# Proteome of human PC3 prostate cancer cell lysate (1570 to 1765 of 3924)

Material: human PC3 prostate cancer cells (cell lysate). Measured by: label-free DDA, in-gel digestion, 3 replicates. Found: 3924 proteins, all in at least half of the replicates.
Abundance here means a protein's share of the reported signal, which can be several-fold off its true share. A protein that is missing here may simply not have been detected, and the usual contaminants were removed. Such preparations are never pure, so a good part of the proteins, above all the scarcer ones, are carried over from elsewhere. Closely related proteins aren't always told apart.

* Heme-binding protein 1 (HEBP1) — 37 ppm, annotated in: cytoplasm
* Attractin (ATRN) — 37 ppm, annotated in: cell membrane and secreted
* Polypeptide N-acetylgalactosaminyltransferase 6 (GALNT6) — 37 ppm, annotated in: Golgi
* 26S proteasome non-ATPase regulatory subunit 10 (PSMD10) — 37 ppm, annotated in: cytoplasm and nucleus
* Solute carrier family 67 member A1 (SLC67A1) — 37 ppm, seen in 2 of 3, annotated in: apical cell membrane
* Serine/threonine-protein phosphatase 4 catalytic subunit (PPP4C) — 37 ppm, annotated in: cytoplasm and nucleus
* La-related protein 7 (LARP7) — 37 ppm, annotated in: nucleus and nucleoplasm
* Integrin alpha-5 (ITGA5) — 37 ppm, annotated in: cell membrane and cell junction
* Major vault protein (MVP) — 37 ppm, annotated in: cytoplasm and nucleus
* Heat shock-related 70 kDa protein 2 (HSPA2) — 37 ppm, annotated in: cytoplasm and cytoskeleton
* G-protein coupled receptor family C group 5 member C (GPRC5C) — 37 ppm, annotated in: cell membrane and cytoplasmic vesicle membrane
* Protein NipSnap homolog 2 (NIPSNAP2) — 37 ppm, annotated in: mitochondrion
* Eukaryotic translation initiation factor 3 subunit J (EIF3J) — 37 ppm, annotated in: cytoplasm
* WASH complex subunit 4 (WASHC4) — 37 ppm, annotated in: early endosome
* RNA helicase aquarius (AQR) — 37 ppm, annotated in: nucleus and nucleoplasm
* Heterogeneous nuclear ribonucleoprotein A0 (HNRNPA0) — 37 ppm, seen in 2 of 3, annotated in: nucleus
* Ras-related protein Ral-A (RALA) — 37 ppm, annotated in: cell membrane and cleavage furrow
* Adenylosuccinate synthetase isozyme 2 (ADSS2) — 36 ppm, annotated in: cytoplasm and mitochondrion
* Transmembrane protein 115 (TMEM115) — 36 ppm, seen in 2 of 3, annotated in: Golgi
* Abasic site processing protein HMCES (HMCES) — 36 ppm, annotated in: chromosome
* ATP-binding cassette sub-family F member 2 (ABCF2) — 36 ppm
* p21-activated protein kinase-interacting protein 1 (PAK1IP1) — 36 ppm, annotated in: nucleus and nucleolus
* Short/branched chain specific acyl-CoA dehydrogenase, mitochondrial (ACADSB) — 36 ppm, annotated in: mitochondrion
* Nucleoporin p54 (NUP54) — 36 ppm, annotated in: nucleus and nuclear pore complex
* N-terminal kinase-like protein (SCYL1) — 36 ppm, annotated in: cytoplasm and cytoskeleton
* PC4 and SFRS1-interacting protein (PSIP1) — 36 ppm, annotated in: nucleus
* SCY1-like protein 2 (SCYL2) — 36 ppm, annotated in: cytoplasmic vesicle and clathrin-coated vesicle
* 3-hydroxyisobutyrate dehydrogenase, mitochondrial (HIBADH) — 36 ppm, annotated in: mitochondrion
* Protein PBDC1 (PBDC1) — 36 ppm
* Nicotinate phosphoribosyltransferase (NAPRT) — 36 ppm, annotated in: cytoplasm and cytosol
* DnaJ homolog subfamily C member 3 (DNAJC3) — 36 ppm, annotated in: endoplasmic reticulum
* Vacuolar protein sorting-associated protein 29 (VPS29) — 36 ppm, seen in 2 of 3, annotated in: cytoplasm and membrane
* Symplekin (SYMPK) — 36 ppm, annotated in: cytoplasm and cytoskeleton
* Phosphoinositide 3-kinase regulatory subunit 4 (PIK3R4) — 36 ppm, seen in 2 of 3, annotated in: late endosome and cytoplasmic vesicle
* Actin-related protein 2/3 complex subunit 5 (ARPC5) — 35 ppm, annotated in: cytoplasm and cytoskeleton
* Endoplasmic reticulum aminopeptidase 2 (ERAP2) — 35 ppm, annotated in: endoplasmic reticulum
* Creatine kinase B-type (CKB) — 35 ppm, annotated in: cytoplasm and cytosol
* Protein unc-45 homolog A (UNC45A) — 35 ppm, annotated in: cytoplasm and perinuclear region
* EGF-like repeat and discoidin I-like domain-containing protein 3 (EDIL3) — 35 ppm, annotated in: secreted
* Thrombospondin-1 (THBS1) — 35 ppm, annotated in: secreted and cell surface
* Mitochondrial-processing peptidase subunit alpha (PMPCA) — 35 ppm, annotated in: mitochondrion
* Oxaloacetate tautomerase FAHD2A, mitochondrial (FAHD2A) — 35 ppm, annotated in: mitochondrion
* Syntaxin-binding protein 2 (STXBP2) — 35 ppm
* Calcium-binding protein 39 (CAB39) — 35 ppm, annotated in: cytoplasm
* Serine/threonine-protein kinase PAK 2 (PAK2) — 35 ppm, annotated in: cytoplasm and nucleus
* Glutamate--cysteine ligase catalytic subunit (GCLC) — 35 ppm
* Protein PRRC1 (PRRC1) — 35 ppm, annotated in: Golgi and cytoplasm
* Ectonucleoside triphosphate diphosphohydrolase 6 (ENTPD6) — 35 ppm, annotated in: Golgi and secreted
* tRNA (guanine(26)-N(2))-dimethyltransferase (TRMT1) — 35 ppm, annotated in: mitochondrion and nucleus
* Serine/threonine-protein phosphatase 5 (PPP5C) — 35 ppm, annotated in: nucleus and cytoplasm
* Chromobox protein homolog 3 (CBX3) — 35 ppm, annotated in: nucleus
* Serine/threonine-protein kinase PRP4 homolog (PRP4K) — 35 ppm, seen in 2 of 3, annotated in: nucleus and chromosome
* Tubulin-specific chaperone E (TBCE) — 35 ppm, annotated in: cytoplasm and cytoskeleton
* Guanine nucleotide-exchange factor SEC12 (PREB) — 35 ppm, annotated in: endoplasmic reticulum and nucleus
* Succinate dehydrogenase [ubiquinone] iron-sulfur subunit, mitochondrial (SDHB) — 35 ppm, seen in 2 of 3, annotated in: mitochondrion
* U3 small nucleolar RNA-interacting protein 2 (RRP9) — 35 ppm, annotated in: nucleus and nucleolus
* Serine/threonine-protein kinase TBK1 (TBK1) — 35 ppm, annotated in: cytoplasm
* Large ribosomal subunit protein eL31 (RPL31) — 35 ppm, seen in 2 of 3, annotated in: cytoplasm
* NmrA-like family domain-containing protein 1 (NMRAL1) — 35 ppm, annotated in: cytoplasm and perinuclear region
* Tricarboxylate transport protein, mitochondrial (SLC25A1) — 35 ppm, seen in 2 of 3, annotated in: mitochondrion
* Protein HGH1 homolog (HGH1) — 34 ppm
* Small ribosomal subunit protein mS34 (MRPS34) — 34 ppm, annotated in: mitochondrion
* Gasdermin-E (GSDME) — 34 ppm, annotated in: cell membrane and cytoplasm
* Vam6/Vps39-like protein (VPS39) — 34 ppm, annotated in: cytoplasm and lysosome
* Protein phosphatase 3 catalytic subunit alpha (PPP3CA) — 34 ppm, annotated in: cytoplasm and cell membrane
* tRNA (32-2'-O)-methyltransferase regulator THADA (THADA) — 34 ppm
* Prostaglandin E synthase 2 (PTGES2) — 34 ppm, annotated in: Golgi and cytoplasm
* Soluble calcium-activated nucleotidase 1 (CANT1) — 34 ppm, annotated in: endoplasmic reticulum and Golgi
* L-aminoadipate-semialdehyde dehydrogenase-phosphopantetheinyl transferase (AASDHPPT) — 34 ppm, annotated in: cytoplasm and cytosol
* Queuine tRNA-ribosyltransferase catalytic subunit 1 (QTRT1) — 34 ppm, annotated in: cytoplasm and mitochondrion
* Semaphorin-7A (SEMA7A) — 34 ppm, annotated in: cell membrane
* Serine/threonine-protein kinase 26 (STK26) — 34 ppm, annotated in: cytoplasm and Golgi
* Serpin A12 (SERPINA12) — 34 ppm, annotated in: secreted
* Scavenger receptor class B member 1 (SCARB1) — 34 ppm, annotated in: cell membrane and membrane
* Carbohydrate sulfotransferase 14 (CHST14) — 34 ppm, annotated in: Golgi
* Transducin-like enhancer protein 3 (TLE3) — 34 ppm, annotated in: nucleus
* Importin-11 (IPO11) — 34 ppm, annotated in: cytoplasm and nucleus
* Probable E3 ubiquitin-protein ligase HERC4 (HERC4) — 34 ppm, annotated in: cytoplasm and cytosol
* DNA-directed RNA polymerases I and III subunit RPAC1 (POLR1C) — 34 ppm, annotated in: nucleus and nucleolus
* TIP41-like protein (TIPRL) — 34 ppm, annotated in: cytoplasm
* Glycogen synthase kinase-3 beta (GSK3B) — 34 ppm, annotated in: cytoplasm and nucleus
* NADH dehydrogenase [ubiquinone] 1 alpha subcomplex subunit 9, mitochondrial (NDUFA9) — 34 ppm, annotated in: mitochondrion
* Vacuolar protein sorting-associated protein 45 (VPS45) — 34 ppm, annotated in: Golgi and endosome membrane
* Protein kinase C and casein kinase substrate in neurons protein 2 (PACSIN2) — 34 ppm, annotated in: cytoplasm and cytoskeleton
* Plastin-1 (PLS1) — 34 ppm, seen in 2 of 3, annotated in: cytoplasm and cell projection
* Dynactin subunit 2 (DCTN2) — 34 ppm, seen in 2 of 3, annotated in: cytoplasm and cytoskeleton
* RNA-binding protein Raly (RALY) — 33 ppm, seen in 2 of 3, annotated in: nucleus
* Septin-8 (SEPTIN8) — 33 ppm, annotated in: cytoplasm and cytoskeleton
* Urokinase-type plasminogen activator (PLAU) — 33 ppm, annotated in: secreted
* Serine/threonine-protein phosphatase 6 regulatory subunit 3 (PPP6R3) — 33 ppm, annotated in: cytoplasm and nucleus
* Vitamin K epoxide reductase complex subunit 1-like protein 1 (VKORC1L1) — 33 ppm, annotated in: endoplasmic reticulum
* Reelin (RELN) — 33 ppm, annotated in: secreted and extracellular space
* Proteasome assembly chaperone 2 (PSMG2) — 33 ppm, seen in 2 of 3, annotated in: nucleus
* Aldehyde dehydrogenase, mitochondrial (ALDH2) — 33 ppm, annotated in: mitochondrion
* Terminal uridylyltransferase 7 (TUT7) — 33 ppm, annotated in: cytoplasm
* Small ribosomal subunit protein uS7m (MRPS7) — 33 ppm, annotated in: mitochondrion
* Rho guanine nucleotide exchange factor 1 (ARHGEF1) — 33 ppm, annotated in: cytoplasm and membrane
* Peptidyl-prolyl cis-trans isomerase D (PPID) — 33 ppm, annotated in: cytoplasm and nucleus
* Glutamate-rich WD repeat-containing protein 1 (GRWD1) — 33 ppm, annotated in: nucleus and nucleolus
* Acetyl-CoA acetyltransferase, cytosolic (ACAT2) — 33 ppm, annotated in: cytoplasm and cytosol
* High mobility group protein B3 (HMGB3) — 33 ppm, annotated in: nucleus and chromosome
* 3-hydroxyisobutyryl-CoA hydrolase, mitochondrial (HIBCH) — 33 ppm, annotated in: mitochondrion
* Protein canopy homolog 2 (CNPY2) — 33 ppm, annotated in: endoplasmic reticulum
* Cytoplasmic dynein 1 light intermediate chain 1 (DYNC1LI1) — 33 ppm, annotated in: cytoplasm and chromosome
* Small ribosomal subunit protein mS29 (DAP3) — 33 ppm, annotated in: mitochondrion
* Probable ATP-dependent RNA helicase DDX28 (DDX28) — 33 ppm, annotated in: nucleus and mitochondrion
* Ubiquitin-protein ligase E3C (UBE3C) — 33 ppm
* Elongin-C (ELOC) — 32 ppm, annotated in: nucleus
* DNA-directed RNA polymerases I, II, and III subunit RPABC3 (POLR2H) — 32 ppm, annotated in: nucleus and nucleolus
* GTP-binding protein Rheb (RHEB) — 32 ppm, annotated in: endomembrane system and lysosome
* T-cell immunomodulatory protein (ITFG1) — 32 ppm, annotated in: secreted and membrane
* COP9 signalosome complex subunit 5 (COPS5) — 32 ppm, annotated in: cytoplasm and cytosol
* F-actin-capping protein subunit alpha-2 (CAPZA2) — 32 ppm, seen in 2 of 3
* Exocyst complex component 4 (EXOC4) — 32 ppm, annotated in: midbody and midbody ring
* Small ribosomal subunit protein uS15m (MRPS15) — 32 ppm, annotated in: mitochondrion
* Serine/arginine-rich splicing factor 7 (SRSF7) — 32 ppm, annotated in: nucleus and cytoplasm
* Volume-regulated anion channel subunit LRRC8E (LRRC8E) — 32 ppm, annotated in: cell membrane and endoplasmic reticulum
* Enoyl-CoA delta isomerase 1, mitochondrial (ECI1) — 32 ppm, annotated in: mitochondrion
* Rab3 GTPase-activating protein catalytic subunit (RAB3GAP1) — 32 ppm, annotated in: cytoplasm and endoplasmic reticulum
* Mitochondrial import receptor subunit TOM40 homolog (TOMM40) — 32 ppm, seen in 2 of 3, annotated in: mitochondrion
* Golgi reassembly-stacking protein 2 (GORASP2) — 32 ppm, annotated in: Golgi and endoplasmic reticulum
* Cathepsin B (CTSB) — 32 ppm, annotated in: lysosome and melanosome
* Thiosulfate sulfurtransferase (TST) — 32 ppm, annotated in: mitochondrion
* Serpin B5 (SERPINB5) — 32 ppm, seen in 2 of 3, annotated in: secreted and extracellular space
* Crk-like protein (CRKL) — 32 ppm, seen in 2 of 3
* Basal cell adhesion molecule (BCAM) — 32 ppm, annotated in: cell membrane
* Mitochondrial Rho GTPase 2 (RHOT2) — 31 ppm, annotated in: mitochondrion
* Armadillo repeat-containing protein 8 (ARMC8) — 31 ppm, annotated in: nucleus and cytoplasm
* Calpain-7 (CAPN7) — 31 ppm, annotated in: nucleus
* Exosome complex exonuclease RRP44 (DIS3) — 31 ppm, annotated in: cytoplasm and nucleus
* Beta-mannosidase (MANBA) — 31 ppm, annotated in: lysosome
* Caprin-1 (CAPRIN1) — 31 ppm, annotated in: cytoplasm and cytoplasmic ribonucleoprotein granule
* Mitochondrial-processing peptidase subunit beta (PMPCB) — 31 ppm, annotated in: mitochondrion
* Replication protein A 32 kDa subunit (RPA2) — 31 ppm, seen in 2 of 3, annotated in: nucleus and pml body
* Cyclin-dependent kinase 11B (CDK11B) — 31 ppm, annotated in: cytoplasm and nucleus
* Ras GTPase-activating-like protein IQGAP2 (IQGAP2) — 31 ppm
* Mitochondrial carrier homolog 1 (MTCH1) — 31 ppm, annotated in: mitochondrion
* Metalloreductase STEAP2 (STEAP2) — 31 ppm, annotated in: endosome membrane and cell membrane
* Protein Hook homolog 3 (HOOK3) — 31 ppm, annotated in: cytoplasm and cytoskeleton
* Histone H1.4 (H1-4) — 31 ppm, annotated in: nucleus and chromosome
* AP-3 complex subunit mu-1 (AP3M1) — 31 ppm, annotated in: Golgi and cytoplasmic vesicle membrane
* Sterol carrier protein 2 (SCP2) — 31 ppm, annotated in: peroxisome and cytoplasm
* Erlin-2 (ERLIN2) — 31 ppm, annotated in: endoplasmic reticulum
* Condensin complex subunit 1 (NCAPD2) — 30 ppm, annotated in: nucleus and cytoplasm
* Protein lin-7 homolog A (LIN7A) — 30 ppm, annotated in: cell membrane and basolateral cell membrane
* Endonuclease domain-containing 1 protein (ENDOD1) — 30 ppm, annotated in: secreted
* Inactive hydroxysteroid dehydrogenase-like protein 1 (HSDL1) — 30 ppm, annotated in: mitochondrion
* WD repeat-containing protein 5 (WDR5) — 30 ppm, annotated in: nucleus
* Small ribosomal subunit protein eS27 (RPS27) — 30 ppm, annotated in: cytoplasm and nucleus
* YTH domain-containing family protein 2 (YTHDF2) — 30 ppm, annotated in: cytoplasm and cytosol
* Nipped-B-like protein (NIPBL) — 30 ppm, annotated in: nucleus and chromosome
* Neurolysin, mitochondrial (NLN) — 30 ppm, annotated in: mitochondrion and cytoplasm
* GPI-anchor transamidase component GPAA1 (GPAA1) — 30 ppm, annotated in: endoplasmic reticulum
* Calsyntenin-1 (CLSTN1) — 30 ppm, annotated in: postsynaptic cell membrane and endoplasmic reticulum
* Activity-dependent neuroprotector homeobox protein (ADNP) — 30 ppm, annotated in: nucleus and chromosome
* Transmembrane protein 65 (TMEM65) — 30 ppm, annotated in: cell membrane and mitochondrion
* Serine/threonine-protein kinase OSR1 (OXSR1) — 30 ppm, annotated in: cytoplasm
* Disintegrin and metalloproteinase domain-containing protein 10 (ADAM10) — 30 ppm, annotated in: cell membrane and Golgi
* Dedicator of cytokinesis protein 5 (DOCK5) — 30 ppm, annotated in: cytoplasm and cell membrane
* Sterol O-acyltransferase 1 (SOAT1) — 30 ppm, annotated in: endoplasmic reticulum
* Signal recognition particle receptor subunit alpha (SRPRA) — 30 ppm, annotated in: endoplasmic reticulum
* Cytochrome b5 type B (CYB5B) — 30 ppm, annotated in: mitochondrion
* F-box-like/WD repeat-containing protein TBL1XR1 (TBL1XR1) — 30 ppm, annotated in: nucleus
* Dipeptidyl peptidase 2 (DPP7) — 30 ppm, annotated in: lysosome and cytoplasmic vesicle
* Collagen alpha-5(IV) chain (COL4A5) — 30 ppm, annotated in: secreted and extracellular space
* Sialidase-1 (NEU1) — 30 ppm, annotated in: lysosome and cell membrane
* Condensin complex subunit 3 (NCAPG) — 29 ppm, annotated in: nucleus and cytoplasm
* Golgin subfamily A member 3 (GOLGA3) — 29 ppm, annotated in: cytoplasm and Golgi
* HLA class I histocompatibility antigen, C alpha chain (HLA-C) — 29 ppm, seen in 2 of 3, annotated in: cell membrane and endoplasmic reticulum
* Small ribosomal subunit protein eS24 (RPS24) — 29 ppm, annotated in: cytoplasm and nucleus
* Stearoyl-CoA desaturase (SCD) — 29 ppm, seen in 2 of 3, annotated in: endoplasmic reticulum
* Protein farnesyltransferase/geranylgeranyltransferase type-1 subunit alpha (FNTA) — 29 ppm
* Protein scribble homolog (SCRIB) — 29 ppm, annotated in: cell membrane and cell junction
* Choline/ethanolaminephosphotransferase 1 (CEPT1) — 29 ppm, annotated in: endoplasmic reticulum and nucleus
* Leucine-rich repeat-containing protein 47 (LRRC47) — 29 ppm
* G-protein coupled receptor-associated protein LMBRD2 (LMBRD2) — 29 ppm, annotated in: cell membrane
* Nuclear RNA export factor 1 (NXF1) — 29 ppm, annotated in: nucleus and nucleoplasm
* HCLS1-binding protein 3 (HS1BP3) — 29 ppm
* Nuclear valosin-containing protein-like (NVL) — 29 ppm, annotated in: nucleus and nucleoplasm
* Sorting nexin-1 (SNX1) — 29 ppm, annotated in: endosome membrane and Golgi
* Dual specificity mitogen-activated protein kinase kinase 3 (MAP2K3) — 29 ppm
* Glutathione S-transferase kappa 1 (GSTK1) — 29 ppm, annotated in: peroxisome
* Developmentally-regulated GTP-binding protein 2 (DRG2) — 29 ppm, annotated in: nucleus and cytoplasm
* Anoctamin-6 (ANO6) — 29 ppm, annotated in: cell membrane
* Epidermal growth factor receptor substrate 15 (EPS15) — 29 ppm, annotated in: cytoplasm and cell membrane
* Succinate-semialdehyde dehydrogenase, mitochondrial (ALDH5A1) — 29 ppm, annotated in: mitochondrion
* Tetratricopeptide repeat protein 13 (TTC13) — 29 ppm
* MHC class II regulatory factor RFX1 (RFX1) — 29 ppm, seen in 2 of 3, annotated in: nucleus
* Switch-associated protein 70 (SWAP70) — 29 ppm, annotated in: cytoplasm and cell membrane
* Glutathione S-transferase theta-1 (GSTT1) — 29 ppm, annotated in: cytoplasm
* Inositol polyphosphate 5-phosphatase OCRL (OCRL) — 29 ppm, annotated in: cytoplasmic vesicle and phagosome membrane
* Histone-lysine N-methyltransferase SMYD3 (SMYD3) — 29 ppm, annotated in: cytoplasm and nucleus
* Nucleolar protein 11 (NOL11) — 29 ppm, annotated in: nucleus and nucleolus
* NEDD8-activating enzyme E1 catalytic subunit (UBA3) — 29 ppm
* Dedicator of cytokinesis protein 7 (DOCK7) — 28 ppm, annotated in: cell projection and axon
* DDB1- and CUL4-associated factor 8 (DCAF8) — 28 ppm, annotated in: nucleus and cytoplasm